**Homo sapiens C2CD5 (C2 domain-containing protein 5) [Q86YS7] (entries 1 to 289 of 578)**

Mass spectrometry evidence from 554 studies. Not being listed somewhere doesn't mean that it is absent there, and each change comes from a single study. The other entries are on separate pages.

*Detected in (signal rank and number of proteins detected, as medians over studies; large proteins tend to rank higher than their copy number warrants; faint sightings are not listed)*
* iPSC-derived midbrain progenitor cells; #460 of 6700 (1 study)
* GSC456 glioblastoma stem cells; #770 of 7000 (1 study)
* iPSC-derived neuronal cells; #1000 of 7600 (1 study)
* prefrontal cortex; #1200 of 8500 (1 study)
* brain organoids (Homo sapiens with Oropouche virus); #1000 of 5200 (1 study)
* Ishikawa cells; #1200 of 6800 (1 study)
* iPSC-derived neural cells; #1400 of 8300 (1 study)
* colon cancer cells; #1300 of 6100 (1 study)
* mammary xenograft tumor (Homo sapiens with Mus musculus); #1500 of 8100 (1 study)
* perirhinal cortex; #1200 of 4900 (1 study)
* MDA-MB-231-LM2 cells; #1300 of 5600 (1 study)
* middle temporal gyrus; #1100 of 3200 (1 study)
* CA1 region of hippocampus; #1400 of 5300 (1 study)
* ARPE-19 cells; #1800 of 8300 (1 study)
* sensorimotor cortex; #1100 of 3200 (1 study)
* embryoid bodies; #1800 of 7200 (1 study)
* iPSC-derived microglia; #1700 of 6700 (2 studies, 1200 to 2200)
* NALM-6 cells; #1900 of 8100 (1 study)
* pleura; #1600 of 5500 (1 study)
* COR-L24 cells; #2000 of 8500 (1 study)
* temporal cortex; #1600 of 4800 (2 studies, 1400 to 1800)
* entorhinal cortex; #1600 of 4800 (1 study)
* skull; #1300 of 3300 (1 study)
* Caco-2 cells; #1900 of 6800 (3 studies, 1600 to 3900)
* intestinal organoid monolayers (Homo sapiens with microbial community); #1900 of 6300 (1 study)
* LM2 cells; #2100 of 7400 (1 study)
* SW1463 cells; #2300 of 8600 (1 study)
* foreskin fibroblasts; #2100 of 7200 (1 study)
* SK-BR-3 cells; #1900 of 5600 (1 study)
* white matter; #1700 of 4700 (2 studies, 1700 to 1800)
* iPSC-derived retinal pigment epithelium; #2200 of 7600 (1 study)
* medulloblastoma tumor; #2300 of 8300 (1 study)
* hippocampus; #1800 of 4800 (3 studies, 1400 to 2000)
* SNU-C5 cells (Homo sapiens with Escherichia coli); #2500 of 9100 (1 study)
* TT cells; #2400 of 8100 (1 study)
* blood platelets; #1600 of 3700 (2 studies, 1500 to 1600)
* MKL-1 cells (Homo sapiens with Merkel cell polyomavirus); #1600 of 3900 (1 study)
* induced neurons; #2300 of 7600 (3 studies, 2300 to 2700)
* SW620 cells; #2200 of 6700 (4 studies, 1800 to 2800)
* bone marrow plasma cells; #2100 of 5900 (1 study)
* SNU-C5 cells; #2400 of 8000 (1 study)
* kidney organoids; #1600 of 3400 (1 study)
* renal proximal tubular epithelial cells; #2300 of 7500 (1 study)
* CD34+ hematopoietic stem/progenitor cells; #2300 of 7000 (1 study)
* VCaP cells; #2300 of 7100 (1 study)
* Purkinje cells; #1600 of 3400 (1 study)
* HaCaT cells (Homo sapiens with Human alphaherpesvirus 1); #2100 of 5800 (1 study)
* HL-60 cells; #1900 of 4600 (2 studies, 1100 to 2700)
* HEK293 Flp-In cells; #2600 of 8400 (1 study)
* iPSC-derived neurons; #2300 of 6800 (4 studies, 1800 to 2900)
* NT2-D1 cells; #2000 of 4800 (1 study)
* PL-21 cells; #2200 of 5700 (1 study)
* renal proximal tubular epithelial cells (Homo sapiens with BK polyomavirus); #2500 of 7500 (1 study)
* cerebral cortex; #2100 of 5500 (5 studies, 1800 to 2400)
* LS1034 cells; #2600 of 7900 (1 study)
* BT-474 cells; #2300 of 6100 (3 studies, 1800 to 3700)
* iPSC-derived dopaminergic neurons; #2700 of 8800 (1 study)
* LX-2 cells; #2500 of 7300 (2 studies, 2300 to 2700)
* KM12 cells; #2400 of 6700 (1 study)
* LS180 cells; #3100 of 11000 (1 study)
* A549 cells (Homo sapiens with Simian adenovirus Y25 with Severe acute respiratory syndrome coronavirus 2); #2400 of 6400 (1 study)
* frontal cortex; #1900 of 4100 (3 studies, 1800 to 2400)
* HMy2.C1R cells; #2600 of 7700 (1 study)
* medulloblastoma; #2600 of 7700 (2 studies, 2300 to 3000)
* AML cells; #2300 of 5800 (4 studies, 950 to 2800)
* iPSC-derived cortical neurons; #2200 of 5500 (2 studies, 1000 to 3500)
* SW480 and SW620 cells; #1800 of 3700 (1 study)
* 22Rv1 cells; #2500 of 6300 (4 studies, 2000 to 2900)
* cerebellum; #1900 of 3700 (4 studies, 1600 to 2700)
* MOLT-4 cells; #2300 of 5600 (2 studies, 2200 to 2400)
* peripheral blood mononuclear cells; #2400 of 6300 (3 studies, 1800 to 3100)
* prostate tumor orthograft (Homo sapiens with Mus musculus); #1700 of 3000 (1 study)
* Merkel cell carcinoma xenograft tumor (Homo sapiens with Mus musculus); #3200 of 11000 (1 study)
* 2-cell embryo; #2400 of 6100 (1 study)
* ovarian clear cell carcinoma cells; #2500 of 6100 (1 study)
* tumor; #2500 of 6200 (1 study)
* blood; #1800 of 3400 (1 study)
* JJN-3 cells; #2900 of 8400 (1 study)
* DAOY cells; #2700 of 7000 (1 study)
* retinal pigment epithelium; #2700 of 7100 (1 study)
* T-ALL cells; #2800 of 7500 (1 study)
* cortical organoids; #2400 of 5500 (2 studies, 2000 to 2800)
* SW1710 cells; #1600 of 2500 (1 study)
* embryonic stem cells; #2700 of 7200 (5 studies, 2400 to 3800)
* 2102Ep cells; #1800 of 3200 (1 study)
* neural progenitor cells; #2800 of 7500 (2 studies, 2400 to 3200)
* memory T cells; #2400 of 5500 (1 study)
* SK-MEL-28 cells; #3400 of 11000 (1 study)
* brain; #2300 of 4900 (4 studies, 1400 to 2900)
* platelets; #1900 of 3500 (3 studies, 1500 to 2000)
* testis; #2500 of 5700 (1 study)
* naive T cells; #2400 of 5400 (1 study)
* A549-ACE2 cells; #2600 of 6300 (1 study)
* occipital cortex; #2000 of 3800 (1 study)
* kidney; #2500 of 5400 (2 studies, 2100 to 2800)
* SUM159PT cells; #2700 of 6400 (3 studies, 2000 to 4100)
* TEX cells; #2800 of 6800 (1 study)
* T cells; #2200 of 4200 (2 studies, 1800 to 2600)
* osteosarcoma cells; #2900 of 7100 (1 study)
* lymphoma cell lines; #3300 of 9100 (1 study)
* T47D cells; #2700 of 6200 (2 studies, 1600 to 3700)
* premotor cortex; #2100 of 3700 (1 study)
* A549-ACE2 cells (Homo sapiens with Severe acute respiratory syndrome coronavirus 2); #2700 of 6300 (1 study)
* SU.86.86 cells; #3100 of 7900 (1 study)
* THP-1 macrophages (Homo sapiens with Vaccinia virus); #2900 of 7200 (1 study)
* MRC-5 cells; #2700 of 5900 (1 study)
* MOLM-13 cells; #3000 of 7600 (2 studies, 2800 to 3300)
* urothelial cells (Homo sapiens with BK polyomavirus); #3000 of 7500 (1 study)
* MM.1S cells; #2700 of 5900 (7 studies, 1500 to 3700)
* urothelial cells; #3000 of 7500 (1 study)
* iPSC-derived macrophages; #2500 of 5300 (3 studies, 2500 to 4200)
* craniopharyngioma; #2500 of 5300 (1 study)
* CD4+ T cells; #3100 of 7700 (2 studies, 2300 to 3800)
* Jurkat cells; #3000 of 7100 (10 studies, middle half 2800 to 3200)
* HCT-15 cells; #2700 of 5900 (2 studies, 1500 to 3900)
* NCI-H660 cells; #3400 of 9500 (1 study)
* kidney tubular epithelial cells; #3400 of 9200 (1 study)
* A549-hACE2 cells; #2900 of 6700 (1 study)
* MV4-11 cells; #3000 of 7000 (4 studies, 2700 to 3400)
* NB1 cells; #3300 of 8300 (2 studies, 3100 to 3400)
* OCI-Ly1 cells; #3200 of 7900 (1 study)
* RC-K8 cells; #3200 of 7800 (1 study)
* nasal mucosa; #2300 of 4000 (1 study)
* A549-hACE2 cells (Homo sapiens with Severe acute respiratory syndrome coronavirus 2); #2900 of 6700 (1 study)
* U-937 cells; #2800 of 6100 (4 studies, 1300 to 3600)
* skin fibroblasts; #2900 of 6500 (2 studies, 2100 to 3700)
* hippocampal graft (Homo sapiens with Mus musculus); #3200 of 7600 (1 study)
* prostate cancer organoids; #3100 of 7100 (1 study)
* cervical squamous cell carcinoma cells; #2900 of 6300 (1 study)
* H1299 cells; #3200 of 7500 (2 studies, 3000 to 3400)
* ovarian tumor; #3100 of 7300 (3 studies, 2300 to 3600)
* cerebral organoids; #3000 of 6800 (5 studies, 2700 to 3400)
* NB4 cells; #2600 of 4900 (2 studies, 2400 to 2700)
* pancreatic neuroendocrine neoplasm; #3100 of 7000 (1 study)
* Kasumi-1 cells; #2600 of 5000 (2 studies, 2200 to 3000)
* glioblastoma cells; #3500 of 8700 (2 studies, 2600 to 4300)
* midbrain organoids; #2500 of 4400 (2 studies, 1700 to 3200)
* Hep3B2.1-7 cells; #3000 of 6600 (1 study)
* MDA-MB-468 cells; #3400 of 8200 (2 studies, 2500 to 4300)
* SaOS-2 cells; #2700 of 5400 (2 studies, 2100 to 3400)
* thoracic aorta; #3100 of 6800 (1 study)
* RS4;11 cells; #2900 of 5800 (1 study)
* choroid plexus organoids; #3000 of 6300 (1 study)
* OPM-2 cells; #3400 of 8100 (1 study)
* prostate cancer cells; #3700 of 9600 (1 study)
* colorectal tumor; #3400 of 8000 (2 studies, 3200 to 3600)
* lung; #3500 of 8800 (3 studies, 2900 to 3700)
* QBI-293 cells; #3200 of 7000 (1 study)
* DLD-1 cells; #3100 of 6600 (5 studies, 1500 to 4100)
* ML-2 cells; #2900 of 5800 (1 study)
* SK-N-BE(2) cells; #3100 of 6600 (2 studies, 2900 to 3300)
* neutrophils; #2400 of 3900 (2 studies, 1600 to 3200)
* neural stem cells; #3500 of 8400 (2 studies, 2700 to 4300)
* U1 cells (Homo sapiens with Human immunodeficiency virus 1); #3100 of 6400 (1 study)
* MRC-5 cells (Homo sapiens with Simian adenovirus Y25 with Severe acute respiratory syndrome coronavirus 2); #3000 of 5900 (1 study)
* SNU-423 cells; #3100 of 6600 (1 study)
* GP2d cells; #3200 of 6700 (1 study)
* mesangial cells; #3200 of 6800 (1 study)
* Ewing sarcoma cells; #3300 of 7300 (1 study)
* temporal lobe; #2400 of 3800 (1 study)
* BLM cells; #3400 of 7700 (1 study)
* Flp-In T-REx 293 cells; #3500 of 8300 (1 study)
* MIA PaCa-2 cells; #3100 of 6500 (6 studies, 2500 to 4200)
* skeletal muscle fibers; #2200 of 3200 (1 study)
* EOL-1 cells; #3000 of 5900 (1 study)
* Mono-Mac-6 cells; #3000 of 6000 (1 study)
* KARPAS-45 cells; #2300 of 3400 (1 study)
* WaGa cells (Homo sapiens with Merkel cell polyomavirus); #2500 of 4200 (1 study)
* liver; #3000 of 6000 (3 studies, 2500 to 4100)
* T24 cells; #3500 of 7700 (2 studies)
* NCI-H929 cells; #3700 of 8500 (1 study)
* KYSE-270 cells; #3600 of 8300 (1 study)
* osteoblasts; #3400 of 7100 (1 study)
* KM12L4a cells; #3000 of 5600 (1 study)
* pancreatic tumor; #3600 of 8200 (2 studies, 3500 to 3800)
* HCCLM3 cells; #3100 of 5800 (1 study)
* Huh7 cells (Homo sapiens with MERS coronavirus); #3300 of 6900 (1 study)
* germinal vesicle oocytes; #3100 of 6000 (1 study)
* HEK293 cells; #3400 of 7200 (25 studies, middle half 3100 to 3900)
* peripheral blood AML blasts; #3000 of 5500 (1 study)
* OVCAR-8 cells; #3300 of 6600 (1 study)
* HT-29 cells; #3900 of 9100 (3 studies, 3800 to 4400)
* blood neutrophils; #2800 of 4700 (2 studies, 2600 to 3000)
* U2OS cells; #3500 of 7400 (7 studies, 2500 to 4100)
* bronchoalveolar lavage fluid; #2800 of 4600 (1 study)
* SCC13 cells; #2700 of 4400 (1 study)
* mesenchymal stem cells; #3400 of 6900 (2 studies, 3200 to 3600)
* Huh7 cells (Homo sapiens with Severe acute respiratory syndrome coronavirus 2); #3600 of 7600 (1 study)
* CD4+CCR6+ T cells; #2900 of 5000 (1 study)
* synovial fibroblasts; #3200 of 6000 (1 study)
* transplanted colon organoids; #3400 of 6700 (1 study)
* HT-1080 cells; #3800 of 8500 (2 studies, 3600 to 4100)
* pancreatic islets; #3500 of 6900 (1 study)
* EBC-1 cells; #3500 of 7100 (1 study)
* MCF7 and T47D cells; #3600 of 7400 (1 study)
* bone marrow mesenchymal stem cells; #3500 of 7100 (1 study)
* stem cell-derived cardiomyocyte aggregates; #2600 of 4000 (1 study)
* OCI-AML3 cells; #3300 of 6000 (1 study)
* kidney tubules; #3000 of 5000 (1 study)
* giant cell tumor of bone cells; #3500 of 7000 (1 study)
* 293T cells (Homo sapiens with Severe acute respiratory syndrome coronavirus 2); #3700 of 7600 (1 study)
* 451Lu cells; #2700 of 4000 (1 study)
* MCF-7 cells; #3700 of 7600 (12 studies, middle half 3100 to 4200)
* hTERT RPE-1 cells; #3700 of 7800 (2 studies, 3200 to 4300)
* RPMI-8226 cells; #3300 of 6200 (2 studies, 3300 to 3400)
* HFFF-TERT fibroblasts (Homo sapiens with Human betaherpesvirus 5); #3500 of 7000 (2 studies, 3400 to 3700)
* SW480 cells; #3600 of 7400 (6 studies, 2100 to 4000)
* colorectal cancer organoids; #3400 of 6200 (1 study)
* kidney cortex; #3400 of 6200 (1 study)
* MCF10A cells; #3600 of 7200 (5 studies, 2100 to 4900)
* 293T cells; #3700 of 7600 (1 study)
* CD4+ CAR-T cells; #3100 of 5100 (1 study)
* Hs 578T cells; #3200 of 5500 (1 study)
* HepG2 cells; #3700 of 7500 (12 studies, middle half 3300 to 4400)
* colon goblet cells; #3500 of 6800 (1 study)
* HaCaT cells; #3900 of 8400 (3 studies, 2200 to 4300)
* HMC3 cells; #3900 of 8100 (2 studies, 3000 to 4700)
* K029A cells; #3400 of 6300 (1 study)
* induced pluripotent stem cells; #3800 of 7800 (9 studies, middle half 3200 to 3900)
* SK-N-BE(2) cells (Homo sapiens with Human alphaherpesvirus 3); #3200 of 5600 (1 study)
* N/TERT-1 keratinocytes; #3600 of 6900 (1 study)
* AC16 cells; #3500 of 6500 (2 studies, 2600 to 4400)
* MM6 cells; #3300 of 5900 (1 study)
* GAMG cells; #3500 of 6600 (1 study)
* monocyte-derived macrophages; #3300 of 5800 (4 studies, 2200 to 4500)
* peripheral blood leukemia cells; #3300 of 5600 (3 studies, 3200 to 3600)
* HEK293T cells; #3700 of 7100 (20 studies, middle half 3100 to 4300)
* esophagus; #3400 of 6000 (1 study)
* THP-1 macrophages; #3500 of 6300 (2 studies, 3200 to 3800)
* A549 cells (Homo sapiens with Influenza A virus); #4100 of 8800 (2 studies)
* LGG275 astrocytoma cells; #3200 of 5300 (1 study)
* D283 Med cells; #4300 of 9600 (1 study)
* KM12C cells; #3600 of 6800 (1 study)
* MDA-MB-231 cells; #3600 of 6500 (12 studies, middle half 2400 to 4100)
* Panc 10.05 cells; #3300 of 5500 (1 study)
* colon mucosa; #3100 of 4900 (1 study)
* A549 cells; #3800 of 7300 (17 studies, middle half 3600 to 4100)
* fibroblasts; #3700 of 7000 (4 studies, 2000 to 3900)
* cancer cell lines; #3800 of 7300 (1 study)
* adrenal gland; #3700 of 6900 (2 studies, 3400 to 4100)
* colon; #3000 of 4400 (3 studies, 2300 to 3300)
* iPSC-derived astrocytes; #3700 of 6800 (4 studies, 3000 to 4600)
* colorectal adenoma; #3200 of 5200 (2 studies, 2900 to 3600)
* BT-20 cells; #4000 of 8100 (1 study)
* metastatic pancreatic ductal adenocarcinoma tumor; #3700 of 7000 (1 study)
* HAP1 cells; #3800 of 7200 (7 studies, 3300 to 5300)
* OCI-AML2 cells; #3500 of 6100 (1 study)
* HEK293T cells (Homo sapiens with Severe acute respiratory syndrome coronavirus 2); #3300 of 5200 (1 study)
* lung tumor; #3700 of 6800 (2 studies, 3600 to 3900)
* valve interstitial cells; #3900 of 7600 (1 study)
* PNT1A cells; #3300 of 5300 (1 study)
* SH-SY5Y cells; #4000 of 8000 (10 studies, middle half 3600 to 4400)
* SIG-M5 cells; #3500 of 5800 (1 study)
* telencephalic organoids; #3500 of 5900 (1 study)
* differentiated neural progenitor cells; #3500 of 5900 (1 study)
* LP-1 cells; #4100 of 8100 (1 study)
* microglia; #3900 of 7200 (1 study)
* pancreas; #3600 of 6300 (2 studies, 3100 to 4100)
* pelvis; #3400 of 5400 (1 study)
* THP-1 cells; #3600 of 6100 (8 studies, middle half 2800 to 3800)
* OVCAR-3 cells; #4300 of 8700 (2 studies, 3800 to 4700)
* Huh7 cells (Homo sapiens with SARS coronavirus); #3700 of 6500 (1 study)
* BE(2)-C cells; #4000 of 7400 (1 study)
* 1321N1 cells; #4800 of 11000 (1 study)
* NCI-H1568 cells; #3900 of 7200 (1 study)
* cultured cancer cells; #4200 of 8300 (1 study)
* dermal fibroblasts; #3600 of 6200 (4 studies, 3000 to 4500)
* Caco-2 cells (Homo sapiens with Severe acute respiratory syndrome coronavirus 2); #4000 of 7400 (1 study)
* KM12SM cells; #3800 of 6700 (1 study)
* breast tumor; #3800 of 6700 (1 study)
* skin tumor; #3800 of 6500 (1 study)
* Ramos cells; #3800 of 6600 (1 study)
* cultured breast cell line; #3900 of 6900 (1 study)
* head and neck squamous cell carcinoma tumor; #4500 of 9200 (1 study)
* fibroblasts (Homo sapiens with Human betaherpesvirus 5); #3900 of 6900 (1 study)
* substantia nigra; #3300 of 5000 (2 studies, 3100 to 3600)
* trophectoderm-like cells; #4400 of 8600 (1 study)
* T-REx-293 cells; #4500 of 8900 (1 study)
* A673 cells; #3800 of 6300 (1 study)
* BT-549 cells; #4000 of 7200 (2 studies, 3900 to 4100)
* A2780 cells; #4100 of 7600 (2 studies, 3900 to 4400)
* mobilized peripheral blood CD34+ cells; #4300 of 8300 (1 study)
* H441 cells; #4200 of 7700 (2 studies, 3900 to 4500)
* glioma stem cells; #4400 of 8500 (2 studies, 4100 to 4700)
* fibroblasts (Homo sapiens with Murine respirovirus); #4100 of 7300 (1 study)
* LM3 cells; #3500 of 5300 (1 study)
* stem cell-derived cerebral organoids; #3600 of 5600 (1 study)
* stem cell-derived islets; #3300 of 4700 (1 study)
* CD8+ CAR-T cells; #3800 of 6400 (1 study)